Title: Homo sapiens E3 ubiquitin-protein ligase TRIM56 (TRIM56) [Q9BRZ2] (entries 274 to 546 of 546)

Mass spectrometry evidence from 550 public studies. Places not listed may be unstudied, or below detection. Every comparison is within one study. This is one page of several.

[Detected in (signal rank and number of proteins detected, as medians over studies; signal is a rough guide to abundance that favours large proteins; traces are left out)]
CD8+ CAR-T cells  no. 3500 of 6400 (1 study)
Flp-In T-REx 293 cells  no. 4000 of 8300 (1 study)
giant cell tumor of bone cells  no. 3700 of 7000 (1 study)
bronchial epithelial cells  no. 3300 of 5500 (1 study)
bronchoalveolar lavage fluid  no. 3000 of 4600 (1 study)
CaOV3 cells  no. 3100 of 5000 (1 study)
PL-21 cells  no. 3400 of 5700 (1 study)
bronchial epithelial cells (Homo sapiens with Severe acute respiratory syndrome-related coronavirus)  no. 3300 of 5400 (1 study)
U251 cells  no. 3600 of 6600 (2 studies, 3300 to 4000)
T cells  no. 3200 of 5300 (2 studies, 3200 to 3300)
memory T cells  no. 3300 of 5500 (1 study)
MM6 cells  no. 3400 of 5900 (1 study)
Ewing sarcoma cells  no. 3800 of 7300 (1 study)
EA.hy926 cells  no. 4000 of 7900 (2 studies, 3800 to 4200)
bronchial epithelial cells (Homo sapiens with Severe acute respiratory syndrome coronavirus 2)  no. 3300 of 5400 (1 study)
BT-474 cells  no. 3400 of 5800 (4 studies, 3000 to 4200)
CD4+CCR6+ T cells  no. 3200 of 5000 (1 study)
CD4+ T cells  no. 4000 of 7700 (2 studies, 3500 to 4500)
RPMI-8226 cells  no. 3600 of 6200 (2 studies, 2300 to 4900)
gastric cancer cell lines  no. 3900 of 7500 (1 study)
SD-1 cells  no. 3400 of 5700 (1 study)
iPSC-derived retinal pigment epithelium  no. 4000 of 7600 (1 study)
PLB-985 cells  no. 3500 of 5900 (1 study)
kidney tubulointerstitium  no. 3800 of 6800 (1 study)
AC16 cells  no. 3700 of 6500 (2 studies, 3400 to 4000)
Mono-Mac-6 cells  no. 3600 of 6000 (1 study)
jejunal enteroids  no. 3800 of 6700 (1 study)
MM.1S cells  no. 3800 of 6800 (5 studies, 2400 to 4200)
MEG-01 cells  no. 4000 of 7400 (1 study)
NIH:OVCAR-3 cells  no. 3200 of 4900 (1 study)
WM239A cells  no. 3900 of 7200 (1 study)
ME-1 cells  no. 3500 of 5800 (1 study)
pancreas  no. 3700 of 6300 (2 studies, 3300 to 4100)
THP-1 macrophages  no. 3300 of 5200 (4 studies, 660 to 4000)
osteosarcoma cells  no. 3900 of 7100 (1 study)
T-ALL cells  no. 4000 of 7500 (1 study)
exocrine pancreas parenchyma  no. 3600 of 5900 (1 study)
transplanted colon organoids  no. 3200 of 4700 (1 study)
pleura  no. 3500 of 5500 (1 study)
osteoblasts  no. 4000 of 7100 (1 study)
pancreatic tumor  no. 4300 of 8200 (2 studies, 4100 to 4500)
colon goblet cells  no. 3900 of 6800 (1 study)
TT cells  no. 4200 of 8100 (1 study)
LP-1 cells  no. 4300 of 8100 (1 study)
neutrophils  no. 3300 of 5000 (1 study)
induced pluripotent stem cells  no. 4200 of 8000 (7 studies, 2300 to 4600)
KM12SM cells  no. 3900 of 6700 (1 study)
EOL-1 cells  no. 3600 of 5900 (1 study)
OCI-AML5 cells  no. 3600 of 5900 (1 study)
iPSC-derived midbrain progenitor cells  no. 3900 of 6700 (1 study)
HPAC cells  no. 3700 of 6100 (1 study)
skin  no. 3300 of 4700 (1 study)
iPSC-derived macrophages  no. 4000 of 7200 (2 studies, 3200 to 4900)
induced hepatocytes  no. 3600 of 5900 (1 study)
HFF-1 cells  no. 4000 of 7200 (2 studies, 3700 to 4300)
MV4-11 cells  no. 4100 of 7400 (3 studies, 3300 to 5100)
organotypic epidermis  no. 3900 of 6700 (1 study)
A2780 cells  no. 4100 of 7300 (1 study)
skin organoid epidermis  no. 4000 of 7100 (1 study)
LS174T cells  no. 3700 of 6000 (1 study)
HUVEC  no. 3900 of 6500 (5 studies, 2500 to 4900)
iPSC-derived myoblasts  no. 3700 of 5700 (1 study)
HCT116 cells  no. 4000 of 6700 (13 studies, middle half 3400 to 4300)
NCI-H23 cells  no. 3800 of 6100 (2 studies, 1900 to 5600)
A673 cells  no. 3700 of 5900 (2 studies, 3600 to 3800)
craniopharyngioma  no. 3500 of 5300 (1 study)
esophagus  no. 3700 of 5900 (2 studies, 3600 to 3800)
H1299 cells  no. 4200 of 7500 (2 studies, 4200 to 4300)
SH-SY5Y cells  no. 4700 of 9400 (1 study)
Ewing sarcoma xenograft tumors (Homo sapiens with Mus musculus)  no. 3700 of 5600 (1 study)
KM12C cells  no. 4100 of 6800 (1 study)
HEL cells  no. 3700 of 5500 (1 study)
A549-hACE2 cells (Homo sapiens with Severe acute respiratory syndrome coronavirus 2)  no. 4100 of 6700 (1 study)
A549-hACE2 cells  no. 4100 of 6700 (1 study)
HFFF2 cells  no. 4100 of 6700 (1 study)
iPSC-derived astrocytes (Homo sapiens with JC polyomavirus)  no. 4400 of 7600 (1 study)
SIG-M5 cells  no. 3800 of 5800 (1 study)
brain  no. 4000 of 6300 (1 study)
placenta barrier model  no. 4200 of 7000 (1 study)
liver metastasis  no. 4300 of 7000 (1 study)
cerebral organoids  no. 4500 of 7700 (2 studies, 4300 to 4600)
THP-1 macrophages (Homo sapiens with Vaccinia virus)  no. 4400 of 7200 (1 study)
ovarian tumor  no. 4400 of 7300 (3 studies, 3700 to 5000)
HMy2.C1R cells  no. 4500 of 7700 (1 study)
leukemic stem/progenitor cells  no. 4600 of 7800 (1 study)
adrenal gland  no. 4300 of 6900 (2 studies, 4200 to 4400)
aortic endothelial cells  no. 4800 of 8600 (1 study)
Calu-3 cells (Homo sapiens with Severe acute respiratory syndrome coronavirus 2)  no. 4400 of 7400 (3 studies, 4000 to 4600)
peripheral blood leukemia cells  no. 3900 of 5600 (1 study)
HEK293T cells  no. 4500 of 7500 (8 studies, middle half 4100 to 5200)
IMR-90 cells  no. 4500 of 7500 (1 study)
monocyte-derived macrophages  no. 3900 of 5800 (1 study)
MelJuSo cells  no. 4300 of 6700 (1 study)
OPM-2 cells  no. 4700 of 8100 (1 study)
trophectoderm-like cells  no. 4900 of 8600 (1 study)
microglia  no. 4400 of 7200 (1 study)
breast  no. 4300 of 6600 (2 studies, 3600 to 4900)
LPS141 cells  no. 4800 of 8200 (1 study)
endothelial colony forming cells  no. 4800 of 8300 (1 study)
SKM-1 cells  no. 4100 of 6000 (1 study)
SK-N-BE(2) cells  no. 4600 of 7600 (1 study)
KG-1a cells  no. 4100 of 6000 (1 study)
iPSC-derived cardiomyocytes  no. 5000 of 8800 (2 studies, 4300 to 5700)
dermal microvascular endothelial cells  no. 4300 of 6500 (1 study)
differentiated neural progenitor cells  no. 4100 of 5900 (1 study)
MCF10A cells  no. 4600 of 7300 (4 studies, 3300 to 5300)
ovarian clear cell carcinoma cells  no. 4200 of 6100 (1 study)
liver endothelial cells  no. 5000 of 8400 (1 study)
Calu-3 cells  no. 4700 of 7400 (2 studies, 4600 to 4700)
HEK293 cells  no. 4600 of 7200 (15 studies, middle half 3700 to 5500)
lung endothelial cells  no. 5000 of 8500 (1 study)
blood outgrowth endothelial cells  no. 5000 of 8300 (1 study)
prostate cancer cells  no. 5000 of 8400 (2 studies, 4600 to 5500)
embryoid bodies  no. 4700 of 7200 (1 study)
hESC-derived organoids  no. 4700 of 7200 (1 study)
OV81.2 cells  no. 4700 of 7200 (1 study)
HFFF2 cells (Homo sapiens with Human betaherpesvirus 5)  no. 4600 of 6800 (1 study)
cardiac organoids  no. 4500 of 6600 (1 study)
cardiac endothelial cells  no. 5100 of 8400 (1 study)
D283 Med cells  no. 5400 of 9600 (1 study)
HAP1 cells  no. 5300 of 9000 (2 studies, 5100 to 5500)
LNCaP AI cells  no. 4600 of 6700 (1 study)
brain endothelial cells  no. 5200 of 8500 (1 study)
OV231 cells  no. 4800 of 7200 (1 study)
kidney endothelial cells  no. 5300 of 8500 (1 study)
Merkel cell carcinoma xenograft tumor (Homo sapiens with Mus musculus)  no. 6200 of 11000 (1 study)
Flp-In 293 cells  no. 5300 of 7700 (1 study)

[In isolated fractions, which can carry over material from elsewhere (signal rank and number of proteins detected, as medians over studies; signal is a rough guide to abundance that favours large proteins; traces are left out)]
KE-37 cells, centrosomes  no. 560 of 3000 (1 study)
H1299 cells, nuclear inclusions  no. 630 of 3300 (1 study)
fibroblasts, organelles (Homo sapiens with Murine respirovirus)  no. 1200 of 6700 (1 study)
fibroblasts, organelles  no. 1400 of 6700 (1 study)

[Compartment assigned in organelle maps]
nucleus (UniProt gives cytoplasm)  U2OS cells, NCI-H1975 cells, NCI-H2009 cells, NCI-H727 cells, Flp-In 293 cells, THP-1 cells, CFBE41o- cells
high-density nucleosol, including ribosome  HCC827 cells, MCF7 cells, NCI-H322 cells, U251 cells

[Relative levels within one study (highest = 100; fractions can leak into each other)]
biliary tract cancer cell lines 100, thyroid cancer cells 85, central nervous system cancer cell lines 83, upper aerodigestive tract cancer cell lines 80, down to endometrium cancer cell lines 44
foreskin fibroblasts 100, induced pluripotent stem cells 57, embryoid bodies 34
RKO cells 100, HT-29 cells 75, induced pluripotent stem cells 51
RS4;11 cells 100, KG-1 cells 96, NB4 cells 96, OCI-AML3 cells 90, down to Kasumi-1 cells 27
A375 cells 100, RPMI-7951 cells 98, SK-MEL-3 cells 94, G-361 cells 82, down to SK-MEL-1 cells 42
CAL-33 cells 100, Jurkat cells 81, SK-N-AS cells 65, HEK293T cells 18
SNU-387 cells 100, HuH-1 cells 99, PH5CH hepatocytes 86, HLF cells 74, down to HuH-6 cells 42
K562 cells 100, Jurkat cells 93, MCF7 cells 82, NCI-H2030 cells 82, down to LPS141 cells 46
Panc 10.05 cells 100, AsPC-1 cells 84, PANC-1 cells 60, SW1990 cells 56, down to HPAC cells 40
HuH-1 cells 100, SNU-387 cells 99, PH5CH cells 87, PH5CM-LTb1 cells 85, down to Huh-6 cells 43
fractions of MDA-MB-231 cells: large extracellular vesicles 100, small extracellular vesicles 40, blebbisomes 32, motile vesicles 23

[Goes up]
NS1 G184R vs NS1 G184 virus (F103/M106 background) — human A549 cells — 1.5× (n=6)
EBV infection (2 days) vs uninfected — primary B cells isolated from human peripheral blood and cultured — 1.4× (n=3)
EBV infection (4 days) vs uninfected — primary B cells isolated from human peripheral blood and cultured — 1.4× (n=3)
EBV infection (7 days) vs uninfected — primary B cells isolated from human peripheral blood and cultured — 1.3× (n=3)
EBV infection (28 days) vs uninfected — primary B cells isolated from human peripheral blood and cultured — 1.3× (n=3)
interferon gamma vs untreated — cultured human brain endothelial cells — 1.7× (n=3)
TNFa-mix vs untreated — human Caco-2 cells — 1.6× (n=6)
interferon gamma (600 ng/ml, 48 h) vs DMSO vehicle control — colorectal cancer patient-derived organoid cells expanded in culture — 1.5× (n=3)
IFNγ vs untreated — human HAP1 wild-type cells — 1.7× (n=3)
auxin-induced UPF1 depletion (24 h) vs DMSO — human HCT116 cells with auxin-inducible degron-tagged UPF1 — 1.5× (n=4)
COX6B1 knockout vs wild type — human HEK293 cells — 1.6× (n=3)
ATP5F1B knockout vs wild type — human HEK293 cells — 1.8× (n=3)
hypoxia (1% O2, 1 week) vs normoxia (21% O2) — human HEK293 wild-type cells — 1.9× (n=3)
MG132 (from 2 h after infection) vs no MG132, in vaccinia virus infection at 12 h — human HFFF-TERT fibroblasts — 1.3× (n=3)
25 µM mitragynine (24 h) vs DMSO vehicle — human HT-29 colorectal adenocarcinoma cells — 2× (n=5)
50 µM mitragynine (24 h) vs DMSO vehicle — human HT-29 colorectal adenocarcinoma cells — 1.7× (n=5)
induced hepatocytes vs iPSCs, both control — induced hepatocytes differentiated from human iPSCs in culture vs human induced pluripotent stem cells — 1.6× (n=5)
JC polyomavirus infection (day 21) vs mock infection — small extracellular vesicles from the supernatant of human iPSC-derived astrocytes — 2.2× (n=4)
JC polyomavirus infection (day 28) vs mock infection — small extracellular vesicles from the supernatant of human iPSC-derived astrocytes — 2.1× (n=4)
day 60 vs day 5 of maturation, cTnC D65A mutant — human iPSC-derived cardiomyocytes — 7.3× (n=3)
day 17 of differentiation vs day 0 — human induced pluripotent stem cells differentiated into keratinocytes in culture — 1.5× (n=5)
day 21 of differentiation vs day 0 iPSCs — human Ff-I01 iPSCs differentiated into hepatocyte-like cells in 2D culture — 1.5× (n=3)
erdafitinib-resistant vs parental — human JMSU1 bladder cancer cells — 1.5× (n=3)
10 nM R1881 vs ethanol vehicle — human LNCaP cells grown in charcoal-stripped serum medium — 1.5× (n=3)
compound T (48 h) vs DMSO — human LNCaP cells — 1.6× (n=3)
IFN-γ (24 h) vs no IFN-γ, both with negative control siRNA — human NCI-H1944 lung adenocarcinoma cells — 1.3× (n=3)
day 59 duct-like organoids vs day 13 pancreatic progenitors — pancreatic cells differentiated in vitro from human embryonic stem cell line HUES8 — 1.4× (n=3)
long-term zinc treatment vs untreated — human PC-3 prostate cancer cells — 1.9× (n=3)
3D culture vs 2D culture — human SK-HEP-1 hepatocellular carcinoma cells — 1.5× (n=4)
IFNγ priming vs no priming, both infected with EPEC-0 for 2 h — human SNU-C5 colorectal cancer cells — 1.4× (n=2)
IFNγ priming vs no priming, both infected with EPEC-1 for 2 h — human SNU-C5 colorectal cancer cells — 1.6× (n=2)
40 nM bis-HTE-dd-cGAMP for 18 h vs untreated — human THP-1 monocytic cells — 1.6× (n=4)
heat-inactivated MVA (12 h) vs mock-infected (12 h) — PMA-differentiated human THP-1 macrophages — 1.5× (n=2)

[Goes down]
22Rv1 prostate cancer cells vs benign RWPE-1 cells, both in MEM — human 22Rv1 prostate cancer cells vs human RWPE-1 benign prostate epithelial cells — 1.5× (n=3)
day 43 vs day 0 of differentiation — human cerebral organoids derived from stem cells — 1.8× (n=4)
day 70 vs day 0 of differentiation — human cerebral organoids derived from stem cells — 1.6× (n=4)
doxycycline-induced EWSR1-FLI1 knockdown vs untreated — human CHLA-10 Ewing sarcoma cells with doxycycline-inducible EWSR1-FLI1 shRNA — 1.5× (n=3)
14 days of differentiation (PBS) vs undifferentiated — human neural stem cells differentiated in culture for 14 days vs human neural stem cells in culture — 2.9× (n=3)
embryoid bodies vs iPSCs — embryoid bodies differentiated from human hi12 iPSCs vs human hi12 induced pluripotent stem cells — 1.7× (n=3)
5 µM FRB56 vs untreated — patient-derived GNS166 glioma stem cells cultured as adherent neural stem cell cultures — 1.7× (n=4)
HCMV infection (72 h) vs mock, in wild-type cells — human HFF-1 foreskin fibroblasts — 1.5× (n=4)
vaccinia virus 12 h vs 18 h mock — human HFFF-TERT fibroblasts — 1.3× (n=3)
vaccinia virus 18 h vs 18 h mock — human HFFF-TERT fibroblasts — 1.4× (n=3)
MVA infection with cytosine arabinoside (18 h) vs mock-infected — human HFFF-TERT telomerase-immortalised foreskin fibroblasts — 1.5× (n=2)
Ngn2-induced neurons (18 days) vs hiPSCs — human hiPSC-derived Ngn2-induced neurons vs human hiPSCs — 61× (n=2)
day 1 vs day 0 of neuronal differentiation — H9 human embryonic stem cells differentiating into induced neurons by NGN2 induction — 1.6× (n=2)
day 2 vs day 0 of neuronal differentiation — H9 human embryonic stem cells differentiating into induced neurons by NGN2 induction — 2.1× (n=2)
day 4 vs day 0 of neuronal differentiation — H9 human embryonic stem cells differentiating into induced neurons by NGN2 induction — 2.3× (n=2)
day 6 vs day 0 of neuronal differentiation — H9 human embryonic stem cells differentiating into induced neurons by NGN2 induction — 2.2× (n=2); this study has 3 more such comparisons
day 7 of neuronal induction vs undifferentiated iPSCs — human iPSC-derived cells carrying doxycycline-inducible NGN2, cultured feeder-free — 5.4× (n=3)
day 14 of neuronal induction vs undifferentiated iPSCs — human iPSC-derived cells carrying doxycycline-inducible NGN2, cultured feeder-free — 3.3× (n=3)
iPSC 201B7 vs parental dermal fibroblasts — human induced pluripotent stem cells 201B7 vs human dermal fibroblasts HDF1388 in culture — 1.5× (n=3)
day 3 of neuronal differentiation vs undifferentiated iPSCs — human KOLF2.1J iPSCs differentiated into neurons in culture — 3.5× (n=5)
day 7 of neuronal differentiation vs undifferentiated iPSCs — human KOLF2.1J iPSCs differentiated into neurons in culture — quantified only in day 0 (n=5)
day 10 of neuronal differentiation vs undifferentiated iPSCs — human KOLF2.1J iPSCs differentiated into neurons in culture — quantified only in day 0 (n=5)
day 14 of neuronal differentiation vs undifferentiated iPSCs — human KOLF2.1J iPSCs differentiated into neurons in culture — quantified only in day 0 (n=5)
day 7 of differentiation vs day 0 iPSCs — human Ff-I01 iPSCs differentiated into hepatocyte-like cells in 2D culture — 1.4× (n=3)
day 11 of differentiation vs day 0 iPSCs — human Ff-I01 iPSCs differentiated into hepatocyte-like cells in 2D culture — 1.4× (n=3)
apical-out suspension culture vs Matrigel culture, both in differentiation medium for 6 days — human jejunal enteroids derived from adult stem cells — 2.7× (n=4)
imatinib-resistant ImR vs parental K562, both drug-free — human K562 chronic myeloid leukemia cells and their imatinib-resistant derivative ImR — 1.4× (n=4)
differentiation day 2 (48 h) vs proliferating myoblasts (day -1) — immortalized human KM155C25 skeletal muscle satellite cells — 1.4× (n=3)
differentiation day 3 (72 h) vs proliferating myoblasts (day -1) — immortalized human KM155C25 skeletal muscle satellite cells — 1.4× (n=3)
differentiation day 4 (96 h) vs proliferating myoblasts (day -1) — immortalized human KM155C25 skeletal muscle satellite cells — 1.4× (n=3)
LNCaP prostate cancer cells vs benign RWPE-1 cells, both in MEM — human LNCaP prostate cancer cells vs human RWPE-1 benign prostate epithelial cells — 1.5× (n=3)
cisplatin-resistant vs cisplatin-sensitive — human MDA-MB-231 triple-negative breast cancer cells — 1.6× (n=3)
day 10 vs day 1 of differentiation, without IGF1 — primary human myotubes differentiated in culture from skeletal muscle myoblasts in serum-free medium — 1.5× (n=4)
10-fold excess cysteine vs complete medium (24 h) — human SKBR3 cells — 1.5× (n=3)
39 °C vs 37 °C in non-silencing control cells — human U-2 OS osteosarcoma cells — quantified only in control 37 °C (n=4)

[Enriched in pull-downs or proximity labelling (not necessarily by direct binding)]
NCAP-GFP-His pull-down vs GFP-His alone, both untreated — anti-His pull-downs from human A549 lung carcinoma cells transfected with GFP-His-tagged constructs — 4.4× (n=3)
TCL1A antibody pull-down vs IgG isotype control — immunoprecipitates from human chronic lymphocytic leukemia cells vs immunoprecipitates from human B-cell lysates — 4.2× (n=3)
AMANZI G RNA pull-down vs sense control RNA pull-down — RNA pull-downs from nuclear extract of human cultured cells — quantified only in AMANZI G (n=3)
ADAR1 p110 wild-type bait vs GFP control bait, no interferon — tagged-bait pull-downs from human Flp-In T-REx 293 cells — quantified only in p110 WT untreated (n=3)
ADAR1 p150 wild-type bait vs GFP control bait, no interferon — tagged-bait pull-downs from human Flp-In T-REx 293 cells — quantified only in p150 WT untreated (n=2)
ADAR1 p110 wild-type bait vs GFP control bait, interferon treated — tagged-bait pull-downs from human Flp-In T-REx 293 cells — quantified only in p110 WT IFN (n=3)
ADAR1 p150 wild-type bait vs GFP control bait, interferon treated — tagged-bait pull-downs from human Flp-In T-REx 293 cells — quantified only in p150 WT IFN (n=3)
BirA-ADAR1 p150 vs BirA-GFP, untreated — BioID proximity-labeling pull-downs from human Flp-In T-REx 293 cells — quantified only in p150 untreated (n=3)
BirA-ADAR1 p150 vs BirA-GFP, both interferon alpha 2a treated — BioID proximity-labeling pull-downs from human Flp-In T-REx 293 cells — quantified only in p150 IFN (n=3)
RNA1.2 sense probe vs antisense probe — lncRNA RAP-MS pull-downs from human foreskin fibroblasts lytically infected with HCMV Toledo — quantified only in RNA1.2 sense (n=2)
RNA4.9 sense probe vs antisense probe — lncRNA RAP-MS pull-downs from human foreskin fibroblasts lytically infected with HCMV Toledo — quantified only in RNA4.9 sense (n=2)
anti-ADAR1 IP vs IgG IP — anti-ADAR1 pull-downs from human Flp-In T-REx 293 cells vs anti-IgG pull-downs from human Flp-In T-REx 293 cells — quantified only in ADAR1 IP (n=6)
PSMC2-BirA* pull-down vs BirA* alone — streptavidin pull-downs from human HEK293T (Flp-In T-REx 293) cells with tetracycline-induced expression of the biotin ligase BirA*, grown with biotin — 6.9× (n=4)
EV RNA-tagged pull-down vs control, 1 h co-incubation — RNA-binding protein pull-downs from human Jurkat T cells co-incubated with EVs from RBE cells — 2× (n=3)
His6-Max pull-down vs His6-GFP control pull-down — His6-tagged bait pull-downs on m-IMAC columns from human MCF-7 cell lysate — 3.3× (n=3, technical repeats)
CXXC1 pull-down vs IgG control — anti-IgG, anti-CXXC1 and anti-SETD1 immunoprecipitations from human multiple myeloma cells — 4.2× (n=4)
TurboID-TRIM52 pull-down vs TurboID-EGFP pull-down, both untreated — streptavidin pull-downs of biotinylated proteins from human RKO cells expressing TurboID-TRIM52 vs streptavidin pull-downs of biotinylated proteins from human RKO cells expressing TurboID-EGFP — 28× (n=3)
TurboID-TRIM52 pull-down vs TurboID-EGFP pull-down, both with epoxomicin — streptavidin pull-downs of biotinylated proteins from human RKO cells expressing TurboID-TRIM52 vs streptavidin pull-downs of biotinylated proteins from human RKO cells expressing TurboID-EGFP — 4.1× (n=3)
NS5 BioID vs negative control — BioID proximity-labelled proteins from human T-REx HEK293 cells — 5.6× (n=4)
MX2-TurboID fusion vs TurboID released from MX2 (T2A control), no interferon — streptavidin pull-downs of biotinylated proteins from human U87-MG cells expressing doxycycline-induced MX2 constructs with TurboID — 10× (n=4)
MX2-TurboID fusion vs TurboID released from MX2 (T2A control), both infected with HSV-1 — streptavidin pull-downs of biotinylated proteins from human U87-MG cells expressing doxycycline-induced MX2 constructs with TurboID — 9.6× (n=4)

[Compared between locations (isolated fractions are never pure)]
nucleus vs cytosol, resting cells — Homo sapiens CD4+ T cells — 2.1× lower (n=3)
membrane/organelle fraction vs cytosol, resting cells — Homo sapiens CD4+ T cells — 1.6× lower (n=3)
fibroblasts vs iPSCs — Homo sapiens — 1.7× higher (n=3)
foreskin fibroblasts vs H9 embryonic stem cells — Homo sapiens — 1.3× higher (n=3)
HepG2 cells vs PH5CH hepatocytes — Homo sapiens — 1.6× lower (n=3)
HT-29 cells vs iPSCs — Homo sapiens — 1.5× higher (n=3)
RKO cells vs iPSCs — Homo sapiens — 2× higher (n=3)

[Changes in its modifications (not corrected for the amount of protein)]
S369 phosphorylation (Q9BRZ2): 10% serum (10 min) vs untreated — human cardiac myocytes (HCM) in culture — 30× lower (n=4)
S469 phosphorylation (Q9BRZ2): carboplatin vs untreated, control siRNA — human 59M ovarian cancer cells — 2.8× higher (n=4)
S469 phosphorylation (Q9BRZ2): 10% serum (10 min) vs untreated — human BT-474 cells — 1.7× higher (n=4)
S469 phosphorylation (Q9BRZ2): 10% serum (10 min) vs untreated — human cardiac myocytes (HCM) in culture — 5.1× higher (n=4)
S469 phosphorylation (Q9BRZ2): 10% serum (10 min) vs untreated — human DLD-1 cells — 3× higher (n=4)
S469 phosphorylation (Q9BRZ2): 10% serum (10 min) vs untreated — human HaCaT cells — 3.3× higher (n=4)
S469 phosphorylation (Q9BRZ2): 10% serum (10 min) vs untreated — human MIA PaCa-2 cells — 1.7× higher (n=4)
S469 phosphorylation (Q9BRZ2): 10% serum (10 min) vs untreated — human ML-1 cells — 4.7× higher (n=4)
S469 phosphorylation (Q9BRZ2): DYRK1A knockdown (doxycycline 72 h) vs same cells without doxycycline — human U251 glioblastoma cells carrying doxycycline-inducible shRNA — 8.9× lower (n=4)
S471 phosphorylation (Q9BRZ2): 10% serum (10 min) vs untreated — human DLD-1 cells — 2.6× lower (n=4)
S471 phosphorylation (Q9BRZ2): 10% serum (10 min) vs untreated — human HepG2 cells — 7.2× lower (n=4)
S471 phosphorylation (Q9BRZ2): monkeypox virus infection (24 h) vs mock — human foreskin fibroblast HFF-1 cells — 1.9× lower (n=5)
S471 phosphorylation (Q9BRZ2): 10% serum (10 min) vs untreated — human ML-1 cells — 3.7× lower (n=4)
S471 phosphorylation (Q9BRZ2): cisplatin for 24 h vs untreated, V5-CT45 cells — human OVCAR5 ovarian cancer cells — 5.4× higher (n=4)
S471 phosphorylation (Q9BRZ2): SCF (30 min) vs untreated — human skin-derived mast cells cultured from skin — 5.2× lower (n=3)
S471 phosphorylation (Q9BRZ2): SCF (30 min) vs untreated — human skin-derived mast cells cultured from foreskin tissue — 5.2× lower (n=3)
S475 phosphorylation (Q9BRZ2): carboplatin vs untreated, control siRNA — human 59M ovarian cancer cells — 3.3× higher (n=4)
S475 phosphorylation (Q9BRZ2): CT45 siRNA vs control siRNA, untreated — human 59M ovarian cancer cells — 2.2× higher (n=4)
S475 phosphorylation (Q9BRZ2): monkeypox virus infection (24 h) vs mock — human foreskin fibroblast HFF-1 cells — 1.9× lower (n=5)
S475 phosphorylation (Q9BRZ2): vvDD-IL2 vaccinia virus infection vs mock — human PANC-1 pancreatic carcinoma cells — 1.3× lower (n=4)
S7 phosphorylation (Q9BRZ2): 18 nM carfilzomib (24 h) vs DMSO — human MM.1S multiple myeloma cells — 7× higher (n=3)
T418 phosphorylation (Q9BRZ2): USP7 inhibitor (2 h) vs untreated — human retinal pigment epithelial cells — 2.1× higher (n=3)
T418 phosphorylation (Q9BRZ2): USP7 inhibitor (4 h) vs untreated — human retinal pigment epithelial cells — 2.6× higher (n=2)
T418 phosphorylation (Q9BRZ2): okadaic acid vs untreated — human retinal pigment epithelial cells — 1.9× higher (n=3)
T418 phosphorylation (Q9BRZ2): 2 µM rosiglitazone vs solvent control — differentiated human SGBS adipocytes at day 12 — 1.6× lower (n=4)
T418 phosphorylation (Q9BRZ2): differentiated adipocytes (solvent) vs preadipocytes — differentiated human SGBS adipocytes at day 12 vs human SGBS preadipocytes — 1.9× higher (n=4)
T418 phosphorylation (Q9BRZ2): 4 days vs 0 min of differentiation — human pluripotent stem cells differentiating into cerebral organoids — 1.8× lower (n=4)
T418 phosphorylation (Q9BRZ2): LB-100 (4 µM, 12 h) vs untreated — human SW-480 colorectal adenocarcinoma cells — 2.5× higher (n=4)
T442 phosphorylation (Q9BRZ2): 10% serum (10 min) vs untreated — human HaCaT cells — 1.7× lower (n=4)
T442 phosphorylation (Q9BRZ2): 10% serum (10 min) vs untreated — human MIA PaCa-2 cells — 1.7× lower (n=4)
T442 phosphorylation (Q9BRZ2): cisplatin for 24 h vs untreated, V5 control cells — human OVCAR5 ovarian cancer cells — 3.3× higher (n=4)
T442 phosphorylation (Q9BRZ2): 2 µM rosiglitazone vs solvent control — differentiated human SGBS adipocytes at day 12 — 1.6× lower (n=4)
T442 phosphorylation (Q9BRZ2): hypertonic shock for 5 min vs untreated control — human WTC11 induced pluripotent stem cells in pluripotency medium — 5.1× lower (n=4)